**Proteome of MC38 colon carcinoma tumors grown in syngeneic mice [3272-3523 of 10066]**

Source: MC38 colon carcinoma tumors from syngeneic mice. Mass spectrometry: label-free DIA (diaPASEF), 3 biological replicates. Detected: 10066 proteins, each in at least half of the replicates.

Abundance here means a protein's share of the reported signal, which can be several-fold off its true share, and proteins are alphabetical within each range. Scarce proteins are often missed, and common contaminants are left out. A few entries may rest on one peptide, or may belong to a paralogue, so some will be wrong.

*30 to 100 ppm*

| gene name | protein |
| --- | --- |
| Abr | Active breakpoint cluster region-related protein |
| Actr10 | Actin-related protein 10 |
| Actr1b | Beta-centractin |
| Adi1 | Acireductone dioxygenase |
| Agfg1 | Arf-GAP domain and FG repeat-containing protein 1 |
| Akap1 | A-kinase anchor protein 1, mitochondrial |
| Akt1s1 | Proline-rich AKT1 substrate 1 |
| Alad | Delta-aminolevulinic acid dehydratase |
| Alg1 | Chitobiosyldiphosphodolichol beta-mannosyltransferase |
| Alg11 | GDP-Man:Man(3)GlcNAc(2)-PP-Dol alpha-1,2-mannosyltransferase |
| Alg12 | Dol-P-Man:Man(7)GlcNAc(2)-PP-Dol alpha-1,6-mannosyltransferase |
| Alg3 | Dol-P-Man:Man(5)GlcNAc(2)-PP-Dol alpha-1,3-mannosyltransferase |
| Anapc1 | Anaphase-promoting complex subunit 1 |
| Anapc7 | Anaphase-promoting complex subunit 7 |
| Ap3s2 | AP-3 complex subunit sigma-2 |
| Apbb1ip | Amyloid beta A4 precursor protein-binding family B member 1-interacting protein |
| App | Amyloid-beta precursor protein |
| Arhgap10 | Rho GTPase-activating protein 10 |
| Arhgap8 | Rho GTPase-activating protein 8 |
| Armc8 | Armadillo repeat-containing protein 8 |
| Ash2l | Set1/Ash2 histone methyltransferase complex subunit ASH2 |
| Ate1 | Arginyl-tRNA--protein transferase 1 |
| Atxn7l3b | Ataxin-7-like protein 3B |
| Aurkb | Aurora kinase B |
| B4galt1 | Beta-1,4-galactosyltransferase 1 |
| Babam2 | BRISC and BRCA1-A complex member 2 |
| Bag1 | BAG family molecular chaperone regulator 1 |
| Brd4 | Bromodomain-containing protein 4 |
| C5ar1 | C5a anaphylatoxin chemotactic receptor 1 |
| Ca3 | Carbonic anhydrase 3 |
| Cand2 | Cullin-associated NEDD8-dissociated protein 2 |
| Carnmt1 | Carnosine N-methyltransferase |
| Cbl | E3 ubiquitin-protein ligase CBL |
| Cdk5 | Cyclin-dependent kinase 5 |
| Cdk7 | Cyclin-dependent kinase 7 |
| Cdkn2aip | CDKN2A-interacting protein |
| Cenpe | Centromere-associated protein E |
| Cep55 | Centrosomal protein of 55 kDa |
| Ces1c | Carboxylesterase 1C |
| Chchd6 | MICOS complex subunit Mic25 |
| Chmp3 | Charged multivesicular body protein 3 |
| Ciapin1 | Anamorsin |
| Clasp1 | CLIP-associating protein 1 |
| Cmss1 | Protein CMSS1 |
| Cops7b | COP9 signalosome complex subunit 7b |
| Ctc1 | CST complex subunit CTC1 |
| Cyp4f3 | Cytochrome P450 4F3 |
| Cyth1 | Cytohesin-1 |
| Daglb | Diacylglycerol lipase-beta |
| Dcaf8 | DDB1- and CUL4-associated factor 8 |
| Dck | Deoxycytidine kinase |
| Dctn3 | Dynactin subunit 3 |
| Dctn6 | Dynactin subunit 6 |
| Ddx49 | Probable ATP-dependent RNA helicase DDX49 |
| Ddx51 | ATP-dependent RNA helicase DDX51 |
| Dhx33 | ATP-dependent RNA helicase DHX33 |
| Dmap1 | DNA methyltransferase 1-associated protein 1 |
| Dnajc24 | DnaJ homolog subfamily C member 24 |
| Dnajc9 | DnaJ homolog subfamily C member 9 |
| Dnase1l1 | Deoxyribonuclease-1-like 1 |
| Dock1 | Dedicator of cytokinesis protein 1 |
| Dpf2 | Zinc finger protein ubi-d4 |
| Echdc1 | Ethylmalonyl-CoA decarboxylase |
| Eci2 | Enoyl-CoA delta isomerase 2 |
| Ecsit | Evolutionarily conserved signaling intermediate in Toll pathway, mitochondrial |
| Eif2b4 | Translation initiation factor eIF2B subunit delta |
| Eif3j1 | Eukaryotic translation initiation factor 3 subunit J-A |
| Eif4g3 | Eukaryotic translation initiation factor 4 gamma 3 |
| Epha2 | Ephrin type-A receptor 2 |
| Esf1 | ESF1 homolog |
| Exoc3 | Exocyst complex component 3 |
| Exoc7 | Exocyst complex component 7 |
| Fam3a | Protein FAM3A |
| Fam91a1 | Protein FAM91A1 |
| Fau | Ubiquitin-like FUBI-ribosomal protein eS30 fusion protein |
| Fbxo22 | F-box only protein 22 |
| Fntb | Protein farnesyltransferase subunit beta |
| Fv4 | Retrovirus-related Env polyprotein from Fv-4 locus |
| Gabarapl1 | Gamma-aminobutyric acid receptor-associated protein-like 1 |
| Gabpa | GA-binding protein alpha chain |
| Galc | Galactocerebrosidase |
| Gga1 | ADP-ribosylation factor-binding protein GGA1 |
| Glce | D-glucuronyl C5-epimerase |
| Gltp | Glycolipid transfer protein |
| Gmfg | Glia maturation factor gamma |
| Gnpat | Dihydroxyacetone phosphate acyltransferase |
| Golga2 | Golgin subfamily A member 2 |
| Golt1b | Vesicle transport protein GOT1B |
| Gopc | Golgi-associated PDZ and coiled-coil motif-containing protein |
| Gpd1l | Glycerol-3-phosphate dehydrogenase 1-like protein |
| Gpkow | G-patch domain and KOW motifs-containing protein |
| Gpr107 | Protein GPR107 |
| Grcc10 | Protein C10 |
| Gsta3 | Glutathione S-transferase A3 |
| Gtf2a2 | Transcription initiation factor IIA subunit 2 |
| Gyg1 | Glycogenin-1 |
| H2bc1 | Histone H2B type 1-A |
| Hbb-b2 | Hemoglobin subunit beta-2 |
| Hbb-y | Hemoglobin subunit epsilon-Y2 |
| Hdhd2 | Haloacid dehalogenase-like hydrolase domain-containing protein 2 |
| Hemk2 | Methyltransferase HEMK2 |
| Hltf | Helicase-like transcription factor |
| Ifi202 | Interferon-activable protein 202 |
| Ikbkb | Inhibitor of nuclear factor kappa-B kinase subunit beta |
| Ints1 | Integrator complex subunit 1 |
| Ipo8 | Importin-8 |
| Iqgap2 | Ras GTPase-activating-like protein IQGAP2 |
| Irf2bpl | Probable E3 ubiquitin-protein ligase IRF2BPL |
| Itga2b | Integrin alpha-IIb |
| Itm2b | Integral membrane protein 2B |
| Itpr3 | Inositol 1,4,5-trisphosphate-gated calcium channel ITPR3 |
| Kif2c | Kinesin-like protein KIF2C |
| Kirrel1 | Kin of IRRE-like protein 1 |
| Kntc1 | Kinetochore-associated protein 1 |
| Kti12 | Protein KTI12 homolog |
| Laptm4a | Lysosomal-associated transmembrane protein 4A |
| Larp4 | La-related protein 4 |
| Las1l | Ribosomal biogenesis protein LAS1L |
| Lipa | Lysosomal acid lipase/cholesteryl ester hydrolase |
| Lrch1 | Leucine-rich repeat and calponin homology domain-containing protein 1 |
| Man1b1 | Endoplasmic reticulum mannosyl-oligosaccharide 1,2-alpha-mannosidase |
| Mff | Mitochondrial fission factor |
| Mia2 | Melanoma inhibitory activity protein 2 |
| Micu2 | Calcium uptake protein 2, mitochondrial |
| Mrpl30 | Large ribosomal subunit protein uL30m |
| Mrpl55 | Large ribosomal subunit protein mL55 |
| Mrps26 | Small ribosomal subunit protein mS26 |
| Mrps33 | Small ribosomal subunit protein mS33 |
| Msi2 | RNA-binding protein Musashi homolog 2 |
| Msra | Mitochondrial peptide methionine sulfoxide reductase |
| Mtor | Serine/threonine-protein kinase mTOR |
| Mtpap | Poly(A) RNA polymerase, mitochondrial |
| Mxra7 | Matrix-remodeling-associated protein 7 |
| Nadk | NAD kinase |
| Ncaph | Condensin complex subunit 2 |
| Ncf1 | Neutrophil cytosol factor 1 |
| Ncs1 | Neuronal calcium sensor 1 |
| Nek9 | Serine/threonine-protein kinase Nek9 |
| Nelfcd | Negative elongation factor D |
| Nemp1 | Nuclear envelope integral membrane protein 1 |
| Nfam1 | NFAT activation molecule 1 |
| Nfkb1 | Nuclear factor NF-kappa-B p105 subunit |
| Nfkb2 | Nuclear factor NF-kappa-B p100 subunit |
| Nid1 | Nidogen-1 |
| Nme3 | Nucleoside diphosphate kinase 3 |
| Nrf1 | Nuclear respiratory factor 1 |
| Nudt2 | Bis(5'-nucleosyl)-tetraphosphatase [asymmetrical] |
| Numbl | Numb-like protein |
| Nxt2 | NTF2-related export protein 2 |
| Oga | Protein O-GlcNAcase |
| Osbpl5 | Oxysterol-binding protein-related protein 5 |
| Osgep | tRNA N6-adenosine threonylcarbamoyltransferase |
| P01864 | Ig gamma-2A chain C region secreted form |
| P3h2 | Prolyl 3-hydroxylase 2 |
| Pacc1 | Proton-activated chloride channel |
| Papola | Poly(A) polymerase alpha |
| Parp12 | Protein mono-ADP-ribosyltransferase PARP12 |
| Pbrm1 | Protein polybromo-1 |
| Pcdh18 | Protocadherin 18 |
| Pggt1b | Geranylgeranyl transferase type-1 subunit beta |
| Pi4k2b | Phosphatidylinositol 4-kinase type 2-beta |
| Pik3c2a | Phosphatidylinositol 4-phosphate 3-kinase C2 domain-containing subunit alpha |
| Pisd | Phosphatidylserine decarboxylase proenzyme, mitochondrial |
| Pkn2 | Serine/threonine-protein kinase N2 |
| Plaat3 | Phospholipase A and acyltransferase 3 |
| Plk1 | Serine/threonine-protein kinase PLK1 |
| Plscr1 | Phospholipid scramblase 1 |
| Plscr3 | Phospholipid scramblase 3 |
| Ppa2 | Inorganic pyrophosphatase 2, mitochondrial |
| Ppcs | Phosphopantothenate--cysteine ligase |
| Ppp1r9b | Neurabin-2 |
| Ppp2r5c | Serine/threonine-protein phosphatase 2A 56 kDa regulatory subunit gamma isoform |
| Prmt7 | Protein arginine N-methyltransferase 7 |
| Prune1 | Exopolyphosphatase PRUNE1 |
| Prune2 | Protein prune homolog 2 |
| Psen1 | Presenilin-1 |
| Ptpn2 | Tyrosine-protein phosphatase non-receptor type 2 |
| Qtrt2 | Queuine tRNA-ribosyltransferase accessory subunit 2 |
| Rab33b | Ras-related protein Rab-33B |
| Rab8a | Ras-related protein Rab-8A |
| Rab9b | Ras-related protein Rab-9B |
| Rabgap1 | Rab GTPase-activating protein 1 |
| Rb1cc1 | RB1-inducible coiled-coil protein 1 |
| Rbm38 | RNA-binding protein 38 |
| Rbm4 | RNA-binding protein 4 |
| Reep4 | Receptor expression-enhancing protein 4 |
| Reps1 | RalBP1-associated Eps domain-containing protein 1 |
| Rex1bd | Required for excision 1-B domain-containing protein |
| Rhoq | Rho-related GTP-binding protein RhoQ |
| Rnf20 | E3 ubiquitin-protein ligase BRE1A |
| Rpp30 | Ribonuclease P protein subunit p30 |
| Rraga | Ras-related GTP-binding protein A |
| Rrm2b | Ribonucleoside-diphosphate reductase subunit M2 B |
| Rrp1b | Ribosomal RNA processing protein 1 homolog B |
| Sarg | Specifically androgen-regulated gene protein |
| Scamp1 | Secretory carrier-associated membrane protein 1 |
| Sdad1 | Protein SDA1 homolog |
| Sdcbp | Syntenin-1 |
| Sec24a | Protein transport protein Sec24A |
| Setd3 | Actin-histidine N-methyltransferase |
| Siae | Sialate O-acetylesterase |
| Slc27a1 | Long-chain fatty acid transport protein 1 |
| Slfn9 | Schlafen family member 9 |
| Slx9 | Ribosome biogenesis protein SLX9 homolog |
| Smad4 | Mothers against decapentaplegic homolog 4 |
| Smim8 | Small integral membrane protein 8 |
| Sms | Spermine synthase |
| Spats2 | Spermatogenesis-associated serine-rich protein 2 |
| Spg7 | Mitochondrial inner membrane m-AAA protease component paraplegin |
| Stk38l | Serine/threonine-protein kinase 38-like |
| Strn4 | Striatin-4 |
| Stx18 | Syntaxin-18 |
| Sumf1 | Formylglycine-generating enzyme |
| Surf6 | Surfeit locus protein 6 |
| Svil | Supervillin |
| Tbc1d13 | TBC1 domain family member 13 |
| Tbrg1 | Transforming growth factor beta regulator 1 |
| Tfb1m | Dimethyladenosine transferase 1, mitochondrial |
| Timm9 | Mitochondrial import inner membrane translocase subunit Tim9 |
| Timp2 | Metalloproteinase inhibitor 2 |
| Tmbim6 | Bax inhibitor 1 |
| Tmcc3 | Transmembrane and coiled-coil domain protein 3 |
| Tmem209 | Transmembrane protein 209 |
| Tmem30a | Cell cycle control protein 50A |
| Tmem9b | Transmembrane protein 9B |
| Tmprss6 | Transmembrane protease serine 6 |
| Tom1 | Target of Myb1 membrane trafficking protein |
| Top1mt | DNA topoisomerase I, mitochondrial |
| Tor1a | Torsin-1A |
| Trappc1 | Trafficking protein particle complex subunit 1 |
| Trpv2 | Transient receptor potential cation channel subfamily V member 2 |
| Tubgcp2 | Gamma-tubulin complex component 2 |
| Txnl4a | Thioredoxin-like protein 4A |
| Ubac1 | Ubiquitin-associated domain-containing protein 1 |
| Ubac2 | Ubiquitin-associated domain-containing protein 2 |
| Ube2e3 | Ubiquitin-conjugating enzyme E2 E3 |
| Ube2g2 | Ubiquitin-conjugating enzyme E2 G2 |
| Uevld | Ubiquitin-conjugating enzyme E2 variant 3 |
| Ufsp2 | Ufm1-specific protease 2 |
| Usp8 | Ubiquitin carboxyl-terminal hydrolase 8 |
| Utp23 | rRNA-processing protein UTP23 homolog |
| Vps13c | Intermembrane lipid transfer protein VPS13C |
| Vps45 | Vacuolar protein sorting-associated protein 45 |
| Vps51 | Vacuolar protein sorting-associated protein 51 homolog |
| Washc1 | WASH complex subunit 1 |
| Wrnip1 | ATPase WRNIP1 |
| Xpo4 | Exportin-4 |
| Xrcc1 | DNA repair protein XRCC1 |
| Xrn1 | 5'-3' exoribonuclease 1 |
| Ydjc | Carbohydrate deacetylase |
| Ythdc1 | YTH domain-containing protein 1 |
| Zc3h15 | Zinc finger CCCH domain-containing protein 15 |